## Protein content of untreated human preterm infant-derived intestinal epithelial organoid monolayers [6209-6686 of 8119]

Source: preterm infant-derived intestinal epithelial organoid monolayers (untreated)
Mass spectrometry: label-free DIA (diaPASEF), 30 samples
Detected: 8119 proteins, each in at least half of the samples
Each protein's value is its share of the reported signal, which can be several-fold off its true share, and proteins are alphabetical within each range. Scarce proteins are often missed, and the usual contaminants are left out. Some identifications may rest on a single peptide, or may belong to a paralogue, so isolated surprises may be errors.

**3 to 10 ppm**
Gene	Description
AAR2	Protein AAR2 homolog
AATK	Serine/threonine-protein kinase LMTK1
ABCC2	ATP-binding cassette sub-family C member 2
ABCC4	ATP-binding cassette sub-family C member 4
ACBD4	Acyl-CoA-binding domain-containing protein 4
ACSL6	Long-chain-fatty-acid--CoA ligase 6
ACTR3B	Actin-related protein 3B
ACTR5	Actin-related protein 5
ACTR6	Actin-related protein 6
ADAM28	Disintegrin and metalloproteinase domain-containing protein 28
ADCY9	Adenylate cyclase type 9
ADISSP	Adipose-secreted signaling protein
AFMID	Kynurenine formamidase
AGO4	Protein argonaute-4
AHNAK2	Protein AHNAK2
AKT2	RAC-beta serine/threonine-protein kinase
ALOX15B	Polyunsaturated fatty acid lipoxygenase ALOX15B
ANAPC4	Anaphase-promoting complex subunit 4
ANAPC7	Anaphase-promoting complex subunit 7
ANKRD27	Ankyrin repeat domain-containing protein 27
AP1AR	AP-1 complex-associated regulatory protein
APBA3	Amyloid-beta A4 precursor protein-binding family A member 3
ARAP2	Arf-GAP with Rho-GAP domain, ANK repeat and PH domain-containing protein 2
ARB2A	Cotranscriptional regulator ARB2A
ARG1	Arginase-1
ARHGAP6	Rho GTPase-activating protein 6
ARHGEF19	Rho guanine nucleotide exchange factor 19
ARID3A	AT-rich interactive domain-containing protein 3A
ARID4B	AT-rich interactive domain-containing protein 4B
ARIH2	E3 ubiquitin-protein ligase ARIH2
ARK2N	Protein ARK2N
ARL14	ADP-ribosylation factor-like protein 14
ARMC6	Armadillo repeat-containing protein 6
ASF1A	Histone chaperone ASF1A
ATG101	Autophagy-related protein 101
ATP13A3	Polyamine-transporting ATPase 13A3
ATP6V1F	V-type proton ATPase subunit F
ATXN1	Ataxin-1
ATXN3	Ataxin-3
B3GALT6	Beta-1,3-galactosyltransferase 6
B3GNT7	UDP-GlcNAc:betaGal beta-1,3-N-acetylglucosaminyltransferase 7
B4GALT7	Beta-1,4-galactosyltransferase 7
BACE2	Beta-secretase 2
BAZ2B	Bromodomain adjacent to zinc finger domain protein 2B
BCL7B	B-cell CLL/lymphoma 7 protein family member B
BLOC1S1	Biogenesis of lysosome-related organelles complex 1 subunit 1
BLOC1S2	Biogenesis of lysosome-related organelles complex 1 subunit 2
BLTP3B	Bridge-like lipid transfer protein family member 3B
BLZF1	Golgin-45
BMP1	Bone morphogenetic protein 1
BOLA1	BolA-like protein 1
BRD1	Bromodomain-containing protein 1
BRD7	Bromodomain-containing protein 7
BRI3	Membrane protein BRI3
BRMS1	Breast cancer metastasis-suppressor 1
BST1	ADP-ribosyl cyclase/cyclic ADP-ribose hydrolase 2
BYSL	Bystin
C18orf32	UPF0729 protein C18orf32
C19orf12	Protein C19orf12
C1orf21	Uncharacterized protein C1orf21
C1orf43	Protein C1orf43
C7orf25	UPF0415 protein C7orf25
CADPS	Calcium-dependent secretion activator 1
CAVIN3	Caveolae-associated protein 3
CBX4	E3 SUMO-protein ligase CBX4
CBX8	Chromobox protein homolog 8
CCDC86	Coiled-coil domain-containing protein 86
CCDC97	Coiled-coil domain-containing protein 97
CD74	HLA class II histocompatibility antigen gamma chain
CDK12	Cyclin-dependent kinase 12
CDYL	Chromodomain Y-like protein
CEBPB	CCAAT/enhancer-binding protein beta
CFAP36	Cilia- and flagella-associated protein 36
CFB	Complement factor B
CGNL1	Cingulin-like protein 1
CHD9	Chromodomain-helicase-DNA-binding protein 9
CHIC2	Cysteine-rich hydrophobic domain-containing protein 2
CHLSN	Protein cholesin
CHURC1	Protein Churchill
CIZ1	Cip1-interacting zinc finger protein
CLCN7	H(+)/Cl(-) exchange transporter 7
CLK3	Dual specificity protein kinase CLK3
CMC2	COX assembly mitochondrial protein 2 homolog
CMSS1	Protein CMSS1
CNPY4	Protein canopy homolog 4
CNST	Consortin
COA1	Cytochrome c oxidase assembly factor 1 homolog
CRABP2	Cellular retinoic acid-binding protein 2
CSTF2T	Cleavage stimulation factor subunit 2 tau variant
CTCF	Transcriptional repressor CTCF
CWC27	Spliceosome-associated protein CWC27 homolog
CXCR4	C-X-C chemokine receptor type 4
CYB561	Transmembrane ascorbate-dependent reductase CYB561
CYP3A7	Cytochrome P450 3A7
CYTH3	Cytohesin-3
DAPP1	Dual adapter for phosphotyrosine and 3-phosphotyrosine and 3-phosphoinositide
DAXX	Death domain-associated protein 6
DDX20	Probable ATP-dependent RNA helicase DDX20
DDX31	ATP-dependent DNA helicase DDX31
DEF6	Differentially expressed in FDCP 6 homolog
DENND1B	DENN domain-containing protein 1B
DENND4A	C-myc promoter-binding protein
DENND6A	Protein DENND6A
DFFB	DNA fragmentation factor subunit beta
DNAJC17	DnaJ homolog subfamily C member 17
DNAJC30	DnaJ homolog subfamily C member 30, mitochondrial
DPP8	Dipeptidyl peptidase 8
DPY19L4	Probable C-mannosyltransferase DPY19L4
DTWD2	tRNA-uridine aminocarboxypropyltransferase 2
DUS3L	tRNA-dihydrouridine(47) synthase [NAD(P)(+)]-like
DUSP22	Dual specificity protein phosphatase 22
DUSP6	Dual specificity protein phosphatase 6
EDEM2	ER degradation-enhancing alpha-mannosidase-like protein 2
EHBP1	EH domain-binding protein 1
EHD2	EH domain-containing protein 2
EIF2AK4	eIF-2-alpha kinase GCN2
EIF4ENIF1	Eukaryotic translation initiation factor 4E transporter
ELOF1	Transcription elongation factor 1 homolog
EMB	Embigin
EML3	Echinoderm microtubule-associated protein-like 3
ENPP3	Ectonucleotide pyrophosphatase/phosphodiesterase family member 3
ERAL1	GTPase Era, mitochondrial
ESAM	Endothelial cell-selective adhesion molecule
EVI5	Ecotropic viral integration site 5 protein homolog
EXOSC3	Exosome complex component RRP40
EZH2	Histone-lysine N-methyltransferase EZH2
FAM120B	Constitutive coactivator of peroxisome proliferator-activated receptor gamma
FAM135B	Protein FAM135B
FAM169A	Soluble lamin-associated protein of 75 kDa
FAM171A1	Protein FAM171A1
FAM185A	Protein FAM185A
FAM193A	Protein FAM193A
FAM210B	Protein FAM210B, mitochondrial
FASTKD3	FAST kinase domain-containing protein 3, mitochondrial
FBXL17	F-box/LRR-repeat protein 17
FBXL6	F-box/LRR-repeat protein 6
FBXO4	F-box only protein 4
FCF1	rRNA-processing protein FCF1 homolog
FCHSD1	F-BAR and double SH3 domains protein 1
FGD6	FYVE, RhoGEF and PH domain-containing protein 6
FGFR2	Fibroblast growth factor receptor 2
FGFR4	Fibroblast growth factor receptor 4
FOSL2	Fos-related antigen 2
FRY	Protein furry homolog
FTO	Alpha-ketoglutarate-dependent dioxygenase FTO
FZD6	Frizzled-6
GASK1B	Golgi-associated kinase 1B
GCKR	Glucokinase regulatory protein
GCNT4	Beta-1,3-galactosyl-O-glycosyl-glycoprotein beta-1,6-N-acetylglucosaminyltransferase 4
GEMIN8	Gem-associated protein 8
GNB1L	Guanine nucleotide-binding protein subunit beta-like protein 1
GNG5/GNG5B	Guanine nucleotide-binding protein G(I)/G(S)/G(O) subunit gamma-5
GPALPP1	GPALPP motifs-containing protein 1
GPCPD1	Glycerophosphocholine phosphodiesterase GPCPD1
GRB10	Growth factor receptor-bound protein 10
GTPBP10	GTP-binding protein 10
GTPBP8	GTP-binding protein 8
HABP4	Intracellular hyaluronan-binding protein 4
HAUS6	HAUS augmin-like complex subunit 6
HDDC3	Guanosine-3',5'-bis(diphosphate) 3'-pyrophosphohydrolase MESH1
HDGFL3	Hepatoma-derived growth factor-related protein 3
HERC2	E3 ubiquitin-protein ligase HERC2
HIF1A	Hypoxia-inducible factor 1-alpha
HLA-E	HLA class I histocompatibility antigen, alpha chain E
HLA-H	Putative HLA class I histocompatibility antigen, alpha chain H
HSD11B2	11-beta-hydroxysteroid dehydrogenase type 2
HSH2D	Hematopoietic SH2 domain-containing protein
HSP90AA4P	Putative heat shock protein HSP 90-alpha A4
HYI	Putative hydroxypyruvate isomerase
HYKK	Hydroxylysine kinase
HYPK	Huntingtin-interacting protein K
IL17RA	Interleukin-17 receptor A
IL32	Interleukin-32
IMPACT	Protein IMPACT
INTS12	Integrator complex subunit 12
IPO11	Importin-11
IPO13	Importin-13
IRF2	Interferon regulatory factor 2
IRF9	Interferon regulatory factor 9
IRS2	Insulin receptor substrate 2
ISCA1	Iron-sulfur cluster assembly 1 homolog, mitochondrial
JMJD1C	Probable JmjC domain-containing histone demethylation protein 2C
KATNA1	Katanin p60 ATPase-containing subunit A1
KATNIP	Katanin-interacting protein
KBTBD2	Kelch repeat and BTB domain-containing protein 2
KCTD18	BTB/POZ domain-containing protein KCTD18
KCTD5	BTB/POZ domain-containing protein KCTD5
KIFAP3	Kinesin-associated protein 3
KLHL22	Kelch-like protein 22
KXD1	KxDL motif-containing protein 1
KYAT1	Kynurenine--oxoglutarate transaminase 1
LATS1	Serine/threonine-protein kinase LATS1
LDB1	LIM domain-binding protein 1
LENG8	Leukocyte receptor cluster member 8
LEPROT	Leptin receptor gene-related protein
LEPROTL1	Leptin receptor overlapping transcript-like 1
LIMD1	LIM domain-containing protein 1
LIMK2	LIM domain kinase 2
LINGO1	Leucine-rich repeat and immunoglobulin-like domain-containing nogo receptor-interacting protein 1
LNX1	E3 ubiquitin-protein ligase LNX
LNX2	Ligand of Numb protein X 2
LPIN2	Phosphatidate phosphatase LPIN2
MAD2L1	Mitotic spindle assembly checkpoint protein MAD2A
MAD2L1BP	MAD2L1-binding protein
MANEA	Glycoprotein endo-alpha-1,2-mannosidase
MAP3K21	Mitogen-activated protein kinase kinase kinase 21
MAP4K4	Mitogen-activated protein kinase kinase kinase kinase 4
MAPK7	Mitogen-activated protein kinase 7
MAPK8IP3	C-Jun-amino-terminal kinase-interacting protein 3
MARK3	MAP/microtubule affinity-regulating kinase 3
MAST1	Microtubule-associated serine/threonine-protein kinase 1
MAST4	Microtubule-associated serine/threonine-protein kinase 4
MATN2	Matrilin-2
MAZ	Myc-associated zinc finger protein
MCFD2	Multiple coagulation factor deficiency protein 2
MCMBP	Mini-chromosome maintenance complex-binding protein
MCRIP1	Mapk-regulated corepressor-interacting protein 1
MCRS1	Microspherule protein 1
MEAF6	Chromatin modification-related protein MEAF6
MED13L	Mediator of RNA polymerase II transcription subunit 13-like
MED25	Mediator of RNA polymerase II transcription subunit 25
MED27	Mediator of RNA polymerase II transcription subunit 27
METTL16	RNA N(6)-adenosine-methyltransferase METTL16
METTL3	N(6)-adenosine-methyltransferase catalytic subunit METTL3
MFAP3	Microfibril-associated glycoprotein 3
MFSD1	Lysosomal dipeptide transporter MFSD1
MID1	E3 ubiquitin-protein ligase Midline-1
MLLT1	Protein ENL
MLX	Max-like protein X
MMP28	Matrix metalloproteinase-28
MOB3A	MOB kinase activator 3A
MOCOS	Molybdenum cofactor sulfurase
MPHOSPH6	M-phase phosphoprotein 6
MPND	MPN domain-containing protein
MRPL52	Large ribosomal subunit protein mL52
MS4A10	Membrane-spanning 4-domains subfamily A member 10
MSTO1	Protein misato homolog 1
MT-CO3	Cytochrome c oxidase subunit 3
MTCL1	Microtubule cross-linking factor 1
MYCBP	c-Myc-binding protein
MYL6B	Myosin light chain 6B
NAA80	N-alpha-acetyltransferase 80
NABP1	SOSS complex subunit B2
NARF	Nuclear prelamin A recognition factor
NBEA	Neurobeachin
NBR1	Next to BRCA1 gene 1 protein
NCAPD2	Condensin complex subunit 1
NCAPG	Condensin complex subunit 3
NCOA6	Nuclear receptor coactivator 6
NCOA7	Nuclear receptor coactivator 7
NEDD1	Protein NEDD1
NFATC2	Nuclear factor of activated T-cells, cytoplasmic 2
NFRKB	Nuclear factor related to kappa-B-binding protein
NGRN	Neugrin
NHERF2	Na(+)/H(+) exchange regulatory cofactor NHE-RF2
NIPAL1	Magnesium transporter NIPA3
NKAP	NF-kappa-B-activating protein
NLE1	Notchless protein homolog 1
NOA1	Nitric oxide-associated protein 1
NOL11	Nucleolar protein 11
NSMCE1	Non-structural maintenance of chromosomes element 1 homolog
NUDT1	Oxidized purine nucleoside triphosphate hydrolase
NXT1	NTF2-related export protein 1
OGFOD3	2-oxoglutarate and iron-dependent oxygenase domain-containing protein 3
ORC4	Origin recognition complex subunit 4
ORC5	Origin recognition complex subunit 5
OSTM1	Osteopetrosis-associated transmembrane protein 1
OTUD4	OTU domain-containing protein 4
PAN2	PAN2-PAN3 deadenylation complex catalytic subunit PAN2
PANX1	Pannexin-1
PARP10	Protein mono-ADP-ribosyltransferase PARP10
PARP16	Protein mono-ADP-ribosyltransferase PARP16
PARP2	Poly [ADP-ribose] polymerase 2
PCBP4	Poly(rC)-binding protein 4
PCMTD1	Protein-L-isoaspartate O-methyltransferase domain-containing protein 1
PDCL	Phosducin-like protein
PDE5A	cGMP-specific 3',5'-cyclic phosphodiesterase
PDRG1	p53 and DNA damage-regulated protein 1
PEX2	Peroxisome biogenesis factor 2
PFDN1	Prefoldin subunit 1
PFDN5	Prefoldin subunit 5
PGK2	Phosphoglycerate kinase 2
PHACTR2	Phosphatase and actin regulator 2
PIBF1	Progesterone-induced-blocking factor 1
PIGX	GPI alpha-1,4-mannosyltransferase I, stabilizing subunit
PIK3R2	Phosphatidylinositol 3-kinase regulatory subunit beta
PITPNC1	Cytoplasmic phosphatidylinositol transfer protein 1
PJA2	E3 ubiquitin-protein ligase Praja-2
PKIB	cAMP-dependent protein kinase inhibitor beta
PKN1	Serine/threonine-protein kinase N1
PLA2G4B	Cytosolic phospholipase A2 beta
PLA2R1	Secretory phospholipase A2 receptor
PLAUR	Urokinase plasminogen activator surface receptor
PLSCR4	Phospholipid scramblase 4
PLXNA1	Plexin-A1
POLD3	DNA polymerase delta subunit 3
POLR1A	DNA-directed RNA polymerase I subunit RPA1
POLR1D	DNA-directed RNA polymerases I and III subunit RPAC2
POLR2K	DNA-directed RNA polymerases I, II, and III subunit RPABC4
POMK	Protein O-mannose kinase
PPP1R13B	Apoptosis-stimulating of p53 protein 1
PRB3	Basic salivary proline-rich protein 3
PRDM2	PR domain zinc finger protein 2
PRELID2	PRELI domain-containing protein 2
PROSER2	Proline and serine-rich protein 2
PRR14	Proline-rich protein 14
PRR5	Proline-rich protein 5
PRRC2B	Protein PRRC2B
PSTPIP2	Proline-serine-threonine phosphatase-interacting protein 2
PTEN	Phosphatidylinositol 3,4,5-trisphosphate 3-phosphatase and dual-specificity protein phosphatase PTEN
PTPRR	Receptor-type tyrosine-protein phosphatase R
PTS	6-pyruvoyl tetrahydrobiopterin synthase
R3HCC1L	Coiled-coil domain-containing protein R3HCC1L
RAB11FIP5	Rab11 family-interacting protein 5
RAB38	Ras-related protein Rab-38
RAD9A	Cell cycle checkpoint control protein RAD9A
RAI1	Retinoic acid-induced protein 1
RALYL	RNA-binding Raly-like protein
RBL2	Retinoblastoma-like protein 2
RBM15B	Putative RNA-binding protein 15B
RBP3	Retinol-binding protein 3
RBSN	Rabenosyn-5
RCL1	RNA 3'-terminal phosphate cyclase-like protein
REPIN1	DNA-binding protein REPIN1
REPS2	RalBP1-associated Eps domain-containing protein 2
RFC1	Replication factor C subunit 1
RFC3	Replication factor C subunit 3
RGPD5	RANBP2-like and GRIP domain-containing protein 5/6
RHBDD3	Rhomboid domain-containing protein 3
RIN1	Ras and Rab interactor 1
RIPK4	Receptor-interacting serine/threonine-protein kinase 4
RLF	Zinc finger protein Rlf
RNASE4	Ribonuclease 4
RNF14	E3 ubiquitin-protein ligase RNF14
RNF141	RING finger protein 141
RNF2	E3 ubiquitin-protein ligase RING2
RPAIN	RPA-interacting protein
RPAP1	RNA polymerase II-associated protein 1
RPP25	Ribonuclease P protein subunit p25
RPUSD3	Mitochondrial mRNA pseudouridine synthase RPUSD3
RRP7A	Ribosomal RNA-processing protein 7 homolog A
RSBN1L	Lysine-specific demethylase RSBN1L
RTN2	Reticulon-2
RUSC1	AP-4 complex accessory subunit RUSC1
RWDD1	RWD domain-containing protein 1
SAMHD1	Deoxynucleoside triphosphate triphosphohydrolase SAMHD1
SAP30	Histone deacetylase complex subunit SAP30
SCAP	Sterol regulatory element-binding protein cleavage-activating protein
SDHAF2	Succinate dehydrogenase assembly factor 2, mitochondrial
SEL1L3	Protein sel-1 homolog 3
SEMA6A	Semaphorin-6A
SENP3	Sentrin-specific protease 3
SERINC5	Serine incorporator 5
SESTD1	SEC14 domain and spectrin repeat-containing protein 1
SGF29	SAGA-associated factor 29
SGK3	Serine/threonine-protein kinase Sgk3
SGMS2	Phosphatidylcholine:ceramide cholinephosphotransferase 2
SH3BP5L	SH3 domain-binding protein 5-like
SHB	SH2 domain-containing adapter protein B
SHROOM4	Protein Shroom4
SLC19A1	Reduced folate transporter
SLC22A23	Solute carrier family 22 member 23
SLC25A35	Solute carrier family 25 member 35
SLC29A2	Equilibrative nucleoside transporter 2
SLC2A6	Solute carrier family 2, facilitated glucose transporter member 6
SLC37A3	Sugar phosphate exchanger 3
SLC6A4	Sodium-dependent serotonin transporter
SLC7A1	High affinity cationic amino acid transporter 1
SMAD5	Mothers against decapentaplegic homolog 5
SMARCAL1	SWI/SNF-related matrix-associated actin-dependent regulator of chromatin subfamily A-like protein 1
SMC2	Structural maintenance of chromosomes protein 2
SMPD2	Sphingomyelin phosphodiesterase 2
SPATS2	Spermatogenesis-associated serine-rich protein 2
SRA1	Steroid receptor RNA activator 1
SRGAP1	SLIT-ROBO Rho GTPase-activating protein 1
SRGAP2	SLIT-ROBO Rho GTPase-activating protein 2
SRPK2	SRSF protein kinase 2
SSH2	Protein phosphatase Slingshot homolog 2
ST6GALNAC4	Alpha-N-acetyl-neuraminyl-2,3-beta-galactosyl-1,3-N-acetyl-galactosaminide alpha-2,6-sialyltransferase
STEEP1	STING ER exit protein
STK11	Serine/threonine-protein kinase STK11
STN1	CST complex subunit STN1
STRIP2	Striatin-interacting protein 2
SUCO	SUN domain-containing ossification factor
SUGP2	SURP and G-patch domain-containing protein 2
SUSD6	Sushi domain-containing protein 6
SYNJ2	Synaptojanin-2
SYNPR	Synaptoporin
SZT2	KICSTOR complex protein SZT2
TADA2B	Transcriptional adapter 2-beta
TAF10	Transcription initiation factor TFIID subunit 10
TAF4	Transcription initiation factor TFIID subunit 4
TAFAZZIN	Tafazzin
TAOK2	Serine/threonine-protein kinase TAO2
TARBP1	tRNA (guanosine(18)-2'-O)-methyltransferase TARBP1
TBCEL	Tubulin-specific chaperone cofactor E-like protein
TBX3	T-box transcription factor TBX3
TCAF2	TRPM8 channel-associated factor 2
TCP11L1	T-complex protein 11-like protein 1
TDRD3	Tudor domain-containing protein 3
TDRKH	Tudor and KH domain-containing protein
TEC	Tyrosine-protein kinase Tec
TERF2IP	Telomeric repeat-binding factor 2-interacting protein 1
TEX2	Testis-expressed protein 2
TIGD2	Tigger transposable element-derived protein 2
TIMP2	Metalloproteinase inhibitor 2
TINAG	Tubulointerstitial nephritis antigen
TIRAP	Toll/interleukin-1 receptor domain-containing adapter protein
TLE4	Transducin-like enhancer protein 4
TLK1	Serine/threonine-protein kinase tousled-like 1
TM4SF20	Transmembrane 4 L6 family member 20
TM4SF4	Transmembrane 4 L6 family member 4
TMC7	Transmembrane channel-like protein 7
TMCO4	Transmembrane and coiled-coil domain-containing protein 4
TMEM120B	Transmembrane protein 120B
TMEM176A	Transmembrane protein 176A
TMEM260	Protein O-mannosyl-transferase TMEM260
TMPRSS15	Enteropeptidase
TMTC4	Protein O-mannosyl-transferase TMTC4
TNFAIP8	Tumor necrosis factor alpha-induced protein 8
TNFRSF10A	Tumor necrosis factor receptor superfamily member 10A
TNFRSF14	Tumor necrosis factor receptor superfamily member 14
TOB1	Protein Tob1
TPBG	Trophoblast glycoprotein
TRAPPC14	Trafficking protein particle complex subunit 14
TRIM65	E3 ubiquitin-protein ligase TRIM65
TRMT2A	tRNA (uracil-5-)-methyltransferase homolog A
TRMT6	tRNA (adenine(58)-N(1))-methyltransferase non-catalytic subunit TRM6
TRMT61A	tRNA (adenine(58)-N(1))-methyltransferase catalytic subunit TRMT61A
TRPT1	tRNA 2'-phosphotransferase 1
TUBA3E	Tubulin alpha-3E chain
TUBGCP4	Gamma-tubulin complex component 4
UBE2B	Ubiquitin-conjugating enzyme E2 B
UBN2	Ubinuclein-2
UNC119	Protein unc-119 homolog A
UNC5CL	UNC5C-like protein
UNK	RING finger protein unkempt homolog
USF2	Upstream stimulatory factor 2
USP25	Ubiquitin carboxyl-terminal hydrolase 25
USP28	Ubiquitin carboxyl-terminal hydrolase 28
USP3	Ubiquitin carboxyl-terminal hydrolase 3
USP30	Ubiquitin carboxyl-terminal hydrolase 30
USP6NL	USP6 N-terminal-like protein
UTP11	Probable U3 small nucleolar RNA-associated protein 11
UTP14A	U3 small nucleolar RNA-associated protein 14 homolog A
UTP20	Small subunit processome component 20 homolog
VAMP4	Vesicle-associated membrane protein 4
VAMP5	Vesicle-associated membrane protein 5
VRK2	Serine/threonine-protein kinase VRK2
VSNL1	Visinin-like protein 1
WDR4	tRNA (guanine-N(7)-)-methyltransferase non-catalytic subunit WDR4
WDR41	WD repeat-containing protein 41
WDR46	WD repeat-containing protein 46
WDR74	WD repeat-containing protein 74
WIPF3	WAS/WASL-interacting protein family member 3
ZBTB11	Zinc finger and BTB domain-containing protein 11
ZCCHC10	Zinc finger CCHC domain-containing protein 10
ZCCHC17	Zinc finger CCHC domain-containing protein 17
ZDHHC18	Palmitoyltransferase ZDHHC18
ZDHHC9	Palmitoyltransferase ZDHHC9
ZFYVE21	Zinc finger FYVE domain-containing protein 21
ZFYVE27	Protrudin
ZFYVE9	Zinc finger FYVE domain-containing protein 9
ZG16	Zymogen granule membrane protein 16
ZHX2	Zinc fingers and homeoboxes protein 2
ZMYM3	Zinc finger MYM-type protein 3
ZMYM4	Zinc finger MYM-type protein 4
ZMYND11	Zinc finger MYND domain-containing protein 11
ZNF143	Zinc finger protein 143
ZNF189	Zinc finger protein 189
ZNF22	Zinc finger protein 22
ZNF318	Zinc finger protein 318
ZNF512B	Zinc finger protein 512B
ZNF579	Zinc finger protein 579
ZNF787	Zinc finger protein 787
ZNF830	Zinc finger protein 830
ZNG1B/ZNG1A	Zinc-regulated GTPase metalloprotein activator 1B
ZYG11B	Protein zyg-11 homolog B